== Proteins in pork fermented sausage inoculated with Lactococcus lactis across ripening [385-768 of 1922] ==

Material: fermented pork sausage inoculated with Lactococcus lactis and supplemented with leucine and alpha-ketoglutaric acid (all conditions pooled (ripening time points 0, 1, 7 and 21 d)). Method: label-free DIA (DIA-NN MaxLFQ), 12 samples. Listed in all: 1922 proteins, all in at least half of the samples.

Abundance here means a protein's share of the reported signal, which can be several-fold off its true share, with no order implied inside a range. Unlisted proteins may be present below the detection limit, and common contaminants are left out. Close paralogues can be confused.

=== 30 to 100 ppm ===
A0A286ZUL8 (Ig-like domain-containing protein); AAMDC (Mth938 domain-containing protein); ABI3BP (ABI family member 3 binding protein); ACADS (Short-chain specific acyl-CoA dehydrogenase, mitochondrial); ACO1 (Cytoplasmic aconitate hydratase); ACTR2 (Actin-related protein 2); AHCY (Adenosylhomocysteinase); AKR1A1 (Aldo-keto reductase family 1 member A1); AKR7A2 (Aldo-keto reductase family 7 member A2); ALDH6A1 (Methylmalonate-semialdehyde/malonate-semialdehyde dehydrogenase [acylating], mitochondrial); ALPK3 (Alpha-protein kinase 3); AMPD1 (AMP deaminase); ANXA1 (Annexin A1); ANXA7 (Annexin); APOBEC2 (mRNA(cytosine(6666)) deaminase); APOH (Beta-2-glycoprotein 1); ARHGDIA (Rho GDP-dissociation inhibitor 1); ATP1B1 (Sodium/potassium-transporting ATPase subunit beta-1); ATP5F1C (ATP synthase subunit gamma); ATP5ME (ATP synthase F(0) complex subunit e, mitochondrial); ATP5PF (ATP synthase peripheral stalk subunit F6, mitochondrial); BCAP31 (B-cell receptor-associated protein); BGN (Biglycan); BSG (Basigin); C3 (Complement C3); CA14 (carbonic anhydrase); CANX (Calnexin); CAP2 (Adenylyl cyclase-associated protein).
CAPN3 (Calpain-3); CAPNS1 (Calpain small subunit 1); CAPZA1 (F-actin-capping protein subunit alpha-1); CASQ2 (Calsequestrin); CAST (Calpastatin); CAVIN1 (Caveolae associated protein 1); CCT3 (T-complex protein 1 subunit gamma); CCT8 (Chaperonin containing TCP1 subunit 8); CD36 (Platelet glycoprotein 4); CDC37 (Hsp90 co-chaperone Cdc37); CFH (Complement factor H); CLTB (Clathrin light chain); CLU (Clusterin); COPS4 (COP9 signalosome complex subunit 4); COQ9 (Ubiquinone biosynthesis protein); COX17 (Cytochrome c oxidase copper chaperone); COX5A (Cytochrome c oxidase subunit 5A, mitochondrial); COX5B (Cytochrome c oxidase subunit 5B, mitochondrial); COX6B (Cytochrome c oxidase subunit); COX6C (Cytochrome c oxidase subunit 6C); CPPED1 (Calcineurin like phosphoesterase domain containing 1); CRYAB (Alpha-crystallin B chain); CSRP3 (Cysteine and glycine rich protein 3); CTSB (Cathepsin B); CTSC (Dipeptidyl peptidase 1); CTSL (Procathepsin L); CYB5A (Cytochrome b5); CYB5R3 (NADH-cytochrome b5 reductase 3).
CYC1 (Cytochrome c1, heme protein, mitochondrial); CYCS (Cytochrome c); DAG1 (Dystroglycan 1); DCTPP1 (dCTP pyrophosphatase 1); DHDH (Trans-1,2-dihydrobenzene-1,2-diol dehydrogenase); DMD (Dystrophin); DYSF (Dysferlin); EIF3J (Eukaryotic translation initiation factor 3 subunit J); EIF4A2 (RNA helicase); EIF4B (Eukaryotic translation initiation factor 4B); ELOC (Elongin-C); EML1 (EMAP like 1); EML2 (EMAP like 2); FAH (Fumarylacetoacetase); FCN2 (Ficolin-2); FGG (Fibrinogen gamma chain); FHL1 (Four and a half LIM domains protein 1); FHOD1 (Formin homology 2 domain containing 1); FUNDC2 (FUN14 domain-containing protein 2); GAMT (Guanidinoacetate N-methyltransferase); gap_2 (Glyceraldehyde-3-phosphate dehydrogenase) from Lactococcus lactis; GCSH (Glycine cleavage system H protein); GDI1 (Rab GDP dissociation inhibitor); GOLGA3 (Golgin A3); GPHN (Gephyrin); GRB2 (Growth factor receptor-bound protein 2); H1-0 (Histone H1.0); H1-3 (Histone H2B).
HADH (Hydroxyacyl-coenzyme A dehydrogenase, mitochondrial); HADHA (Trifunctional enzyme subunit alpha, mitochondrial); HARS1 (Histidine--tRNA ligase, cytoplasmic); HDGF (Heparin binding growth factor); HHATL (Hedgehog acyltransferase like); HPRT1 (Hypoxanthine-guanine phosphoribosyltransferase); HRG (Histidine-rich glycoprotein); HSP90B1 (Endoplasmin); HSPB7 (Heat shock protein beta-7); IAH1 (Isoamyl acetate-hydrolyzing esterase 1 homolog); IFI30 (Gamma-interferon-inducible-lysosomal thiol reductase); IMPA2 (Inositol-1-monophosphatase); IMPDH2 (Inosine-5'-monophosphate dehydrogenase); ISOC1 (Isochorismatase domain-containing protein 1); ITGA7 (Integrin subunit alpha 7); ITGB1 (Integrin beta-1); ITIH2 (Inter-alpha-trypsin inhibitor heavy chain H2); IVD (Isovaleryl-CoA dehydrogenase, mitochondrial); JPH2 (Junctophilin-2); Jup (Junction plakoglobin); KRT7 (Keratin, type II cytoskeletal 7); LAMA4 (Laminin subunit alpha-4); LAMB2 (Laminin subunit beta-2); LAMP2 (Lysosome-associated membrane glycoprotein 2); LANCL1 (Glutathione S-transferase LANCL1); LMNA (Prelamin-A/C); LOC100153899 (Serpin domain-containing protein); LOC100523213 (Ig-like domain-containing protein).
LOC100622780 (Thymopoietin); LOC106504545 (Serpin domain-containing protein); LOC733637 (Myosin regulatory light chain 12B); LRRC20 (Leucine rich repeat containing 20); MACROH2A1 (Core histone macro-H2A); MPI (Mannose-6-phosphate isomerase); MPZ (Myelin protein P0); MTAP (S-methyl-5'-thioadenosine phosphorylase); MYG1 (Prefoldin subunit 5); MYH6 (Myosin-6); MYH9 (Myosin-9); MYOZ3 (Myozenin 3); NAPG (Gamma-soluble NSF attachment protein); NAXD (ATP-dependent (S)-NAD(P)H-hydrate dehydratase); NDUFAB1 (Acyl carrier protein); NDUFS3 (NADH dehydrogenase [ubiquinone] iron-sulfur protein 3, mitochondrial); NDUFV3 (NADH dehydrogenase [ubiquinone] flavoprotein 3, mitochondrial); NENF (Neudesin); NEXN (Nexilin); NIT1 (Deaminated glutathione amidase); NIT2 (Omega-amidase NIT2); NME1 (Nucleoside diphosphate kinase); NPEPPS (Aminopeptidase); NQO2 (Ribosyldihydronicotinamide dehydrogenase [quinone]); NUCB1 (Nucleobindin-1); NUDT14 (Uridine diphosphate glucose pyrophosphatase NUDT14); NUTF2 (Nuclear transport factor 2); PA2G4 (Proliferation-associated protein 2G4).
PALLD (Palladin); PBXIP1 (PBX homeobox interacting protein 1); PCBP1 (Poly(rC) binding protein 1); PDCD5 (Programmed cell death protein 5); PDHB (Pyruvate dehydrogenase E1 component subunit beta); PDIA3 (Protein disulfide-isomerase); PEPD (Xaa-Pro dipeptidase); PFDN6 (Prefoldin subunit 6); PFN1 (Profilin); PFN2 (Profilin); PGM3 (Phosphoacetylglucosamine mutase); PGP (Glycerol-3-phosphate phosphatase); PGRMC2 (Membrane-associated progesterone receptor component 1); PHKA1 (Phosphorylase b kinase regulatory subunit); PHKG1 (phosphorylase kinase); PLIN4 (Perilipin-4); PLS3 (Plastin-3); PNPO (Pyridoxine-5'-phosphate oxidase); PPA1 (inorganic diphosphatase); PPIA (Peptidyl-prolyl cis-trans isomerase A); PPIB (Peptidyl-prolyl cis-trans isomerase); PPP1R16A (Alanine aminotransferase 1); PPP2CB (Serine/threonine-protein phosphatase 2A catalytic subunit beta isoform); PRKAR2A (cAMP-dependent protein kinase type II-alpha regulatory subunit); PSMC1 (26S proteasome regulatory subunit 4); PSMD1 (26S proteasome non-ATPase regulatory subunit 1); PSMD9 (26S proteasome non-ATPase regulatory subunit 9); PSME1 (Proteasome activator complex subunit 1).
PSPH (Phosphoserine phosphatase); PTGR1 (Prostaglandin reductase 1); PTK2 (Focal adhesion kinase 1); QDPR (Dihydropteridine reductase); RCN2 (Reticulocalbin-2); RDX (Radixin); REEP5 (Receptor expression-enhancing protein); RGN (Regucalcin); RNH1 (Ribonuclease inhibitor); RPL10A (Large ribosomal subunit protein uL1); RPL12 (Large ribosomal subunit protein uL11); RPLP2 (Large ribosomal subunit protein P2); RTCB (RNA-splicing ligase RtcB homolog); RYR1 (Ryanodine receptor 1); S100A1 (Protein S100-A1); S100A13 (Protein S100-A13); SARS1 (Serine--tRNA ligase, cytoplasmic); SCRN3 (Secernin 3); SERBP1 (SERPINE1 mRNA binding protein 1); SERPINA1 (Alpha-1-antitrypsin); SERPINA3-2 (Alpha-1-antichymotrypsin 2); SGTA (Small glutamine-rich tetratricopeptide repeat-containing protein alpha); SH3BGRL3 (SH3 domain-binding glutamic acid-rich-like protein); SPTAN1 (Spectrin alpha, non-erythrocytic 1); SPTB (Spectrin beta chain); SPTBN1 (Spectrin beta chain); SRSF1 (Serine/arginine-rich splicing factor 1); STBD1 (Starch-binding domain-containing protein 1).
SVIL (Supervillin); SYNE2 (Nesprin-2); SYNPO2L (Synaptopodin 2 like); SYPL1 (Synaptophysin like 1); TGFBI (Transforming growth factor-beta-induced protein ig-h3); TKT (transketolase); TLN1 (Talin 1); TLN2 (Talin 2); TMX3 (Protein disulfide-isomerase TMX3); TOMM70 (Mitochondrial import receptor subunit TOM70); TPK1 (Thiamine pyrophosphokinase); TUBA4A (Tubulin alpha chain); TUBB (Tubulin beta chain); TUBB4B (Tubulin beta chain); TXLNB (Taxilin beta); TXNL1 (Thioredoxin like 1); TXNRD1 (Thioredoxin reductase 1, cytoplasmic); UGP2 (UTP--glucose-1-phosphate uridylyltransferase); UQCRH (Cytochrome b-c1 complex subunit 6); USO1 (General vesicular transport factor p115); VAT1 (Synaptic vesicle membrane protein VAT-1 homolog); VBP1 (Prefoldin subunit 3); VDAC1 (Non-selective voltage-gated ion channel VDAC1); VDAC2 (Non-selective voltage-gated ion channel VDAC2); VDAC3 (Non-selective voltage-gated ion channel VDAC3); YWHAB (Tyrosine 3-monooxygenase/tryptophan 5-monooxygenase activation protein beta).

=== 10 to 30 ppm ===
A0A8W4FHY5 (Ig-like domain-containing protein); ACADVL (Very long-chain specific acyl-CoA dehydrogenase, mitochondrial); ACTL6A (Actin-like protein 6A); ADPRS (ADP-ribosylhydrolase ARH3); ADSS1 (Adenylosuccinate synthetase isozyme 1); AK2 (Adenylate kinase 2, mitochondrial); AKAP12 (A-kinase anchoring protein 12); ALDH1L2 (10-formyltetrahydrofolate dehydrogenase); ATP5MG (ATP synthase F(0) complex subunit g, mitochondrial); ATP5PB (ATP synthase subunit b); BAG6 (Large proline-rich protein BAG6); BZW2 (eIF5-mimic protein 1); CA1 (Carbonic anhydrase); CAMK2B (calcium/calmodulin-dependent protein kinase); CAVIN2 (Caveolae associated protein 2); CCT2 (T-complex protein 1 subunit beta); CFB (Complement factor B); CHMP4B (Charged multivesicular body protein 4B).
CILP (Cartilage intermediate layer protein 1); CNPY2 (Canopy FGF signaling regulator 2); COL6A6 (Collagen type VI alpha 6 chain); CRKL (Crk-like protein); CRYM (Ketimine reductase mu-crystallin); CRYZ (Quinone oxidoreductase); DNAJA2 (DnaJ homolog subfamily A member 2); DNAJB4 (DnaJ heat shock protein family (Hsp40) member B4); DPYSL2 (Dihydropyrimidinase-related protein 2); DUSP3 (Dual specificity protein phosphatase); ECH1 (Delta(3,5)-Delta(2,4)-dienoyl-CoA isomerase, mitochondrial); EDF1 (Endothelial differentiation-related factor 1); EEF1D (Elongation factor 1-delta); EHD2 (EH domain containing 2); EIF4E (Eukaryotic translation initiation factor 4E); EIF5 (Eukaryotic translation initiation factor 5); eno_1 (Enolase) from Lactococcus lactis; EPDR1 (Mammalian ependymin-related protein 1).
EPHX1 (Epoxide hydrolase 1); ETFA (Electron transfer flavoprotein subunit alpha); FASN (Fatty acid synthase); FBLN5 (Fibulin-5); FH (Fumarate hydratase, mitochondrial); FHL3 (Four and a half LIM domains protein 3); FIS1 (Mitochondrial fission 1 protein); FMOD (Fibromodulin); FSCN1 (Fascin); GALM (Galactose mutarotase); GCDH (Glutaryl-CoA dehydrogenase, mitochondrial); GLUL (Glutamine synthetase); GMPPB (Mannose-1-phosphate guanylyltransferase catalytic subunit beta); GPD1L (Glycerol-3-phosphate dehydrogenase); GPD2 (Glycerol-3-phosphate dehydrogenase); GPX1 (Glutathione peroxidase 1); GSR (Glutathione reductase); HINT1 (Histidine triad nucleotide binding protein 1).
HMGB1 (High mobility group protein B1); HNRNPAB (Heterogeneous nuclear ribonucleoprotein A/B); HNRNPK (Heterogeneous nuclear ribonucleoprotein K); HSF4 (Nucleolar protein 3); HSP90AB1 (Heat shock protein 90 alpha family class B member 1); HSPB6 (Heat shock protein beta-6); IMMT (MICOS complex subunit MIC60); INHCA (Inhibitor of carbonic anhydrase); ITIH1 (Inter-alpha-trypsin inhibitor heavy chain H1); JCHAIN (Joining chain of multimeric IgA and IgM); KERA (Keratocan); KPNB1 (Importin subunit beta-1); KRAS (small monomeric GTPase); LASP1 (LIM and SH3 domain protein 1); LCP1 (Lymphocyte cytosolic protein 1); LHPP (Phospholysine phosphohistidine inorganic pyrophosphate phosphatase); LMNB1 (Lamin-B1); LMOD3 (Leiomodin-3).
LYPLA1 (Acyl-protein thioesterase 1); MAN2A2 (Alpha-mannosidase); MAPRE2 (Microtubule-associated protein RP/EB family member 2); MARCKS (Myristoylated alanine-rich C-kinase substrate); MEMO1 (Protein MEMO1); MESD (LRP chaperone MESD); METAP2 (Methionine aminopeptidase 2); MIA3 (Transport and Golgi organization protein 1 homolog); MIEN1 (Migration and invasion enhancer 1); MLEC (Malectin); MLIP (Muscular LMNA interacting protein); MRPL12 (Large ribosomal subunit protein bL12m); MSRB3 (Peptide-methionine (R)-S-oxide reductase); MYH3 (Myosin heavy chain 3); MYL4 (Myosin light chain 4); NAP1L4 (Nucleosome assembly protein 1 like 4); NCL (Nucleolin); NDRG2 (Protein NDRG2).
NDUFS1 (NADH-ubiquinone oxidoreductase 75 kDa subunit, mitochondrial); NDUFS2 (NADH dehydrogenase [ubiquinone] iron-sulfur protein 2, mitochondrial); NDUFV1 (NADH dehydrogenase [ubiquinone] flavoprotein 1, mitochondrial); NDUFV2 (NADH dehydrogenase [ubiquinone] flavoprotein 2, mitochondrial); NIF3L1 (NIF3-like protein 1); NIPSNAP3A (Nipsnap homolog 3A); NPEPL1 (Aminopeptidase like 1); NPM1 (Nucleophosmin); NPTN (Neuroplastin); NSFL1C (NSFL1 cofactor p47); NUCKS1 (Nuclear casein kinase and cyclin dependent kinase substrate 1); OXSR1 (Serine/threonine-protein kinase OSR1); PACSIN3 (Protein kinase C and casein kinase substrate in neurons 3); PCCA (Propionyl-CoA carboxylase alpha chain, mitochondrial); PCCB (Propionyl-CoA carboxylase beta chain, mitochondrial); PDAP1 (PDGFA associated protein 1); PDCD6IP (Programmed cell death 6-interacting protein); PDIA6 (Protein disulfide-isomerase A6).
PDLIM1 (PDZ and LIM domain 1); PEX19 (Peroxisomal biogenesis factor 19); PGK2 (Phosphoglycerate kinase 2); PPL (Periplakin); PPM1B (Protein phosphatase 1B); PPP1R7 (Protein phosphatase 1 regulatory subunit 7); PPP2R1A (Serine/threonine-protein phosphatase 2A 65 kDa regulatory subunit A alpha isoform); PPP5C (Serine/threonine-protein phosphatase); PRKCSH (Glucosidase 2 subunit beta); PSMB3 (Proteasome subunit beta); PTGES3L (Prostaglandin E synthase 3 like); PTGR2 (Prostaglandin reductase 2); PTMA (Prothymosin alpha); PZP (Pregnancy zone protein); RAB10 (small monomeric GTPase); RAB2A (RAB2A, member RAS onco family); RAC1 (small monomeric GTPase); RCSD1 (RCSD domain containing 1).
RPIA (Ribose-5-phosphate isomerase); RPN1 (Dolichyl-diphosphooligosaccharide--protein glycosyltransferase subunit 1); RPS21 (Small ribosomal subunit protein eS21); RPS25 (40S ribosomal protein S25); RPS5 (Small ribosomal subunit protein uS7); RTRAF (RNA transcription, translation and transport factor protein); SCRN2 (Secernin-2); SDHA (Succinate dehydrogenase [ubiquinone] flavoprotein subunit, mitochondrial); SERPINC1 (Antithrombin-III); SET (SET nuclear proto-onco); SGCD (Sarcoglycan delta); SGCG (Gamma-sarcoglycan); SH3GLB1 (Endophilin-B1); SLC3A2 (Solute carrier family 3 member 2); SLC4A1 (Anion exchange protein); SMTNL2 (Smoothelin like 2); SMYD1 ([histone H3]-lysine(4) N-trimethyltransferase); SRI (Sorcin).
STRAP (Serine-threonine kinase receptor-associated protein); SUB1 (Activated RNA polymerase II transcriptional coactivator p15); SUCLA2 (Succinate--CoA ligase [ADP-forming] subunit beta, mitochondrial); SUOX (Sulfite oxidase, mitochondrial); TAGLN (Transgelin); TBCC (Tubulin-specific chaperone C); THBS4 (Thrombospondin-4); THOP1 (Thimet oligopeptidase); TMEM38A (Trimeric intracellular cation channel type A); TRIP10 (Cdc42-interacting protein 4 isoform 1); TXNDC17 (Thioredoxin domain-containing protein 17); UBXN1 (UBX domain protein 1); UCHL3 (Ubiquitin carboxyl-terminal hydrolase isozyme L3); UNC45B (Protein unc-45 homolog B); USP15 (Ubiquitin carboxyl-terminal hydrolase 15); VCAN (Versican core protein); VTN (Vitronectin); WDR77 (Methylosome protein WDR77).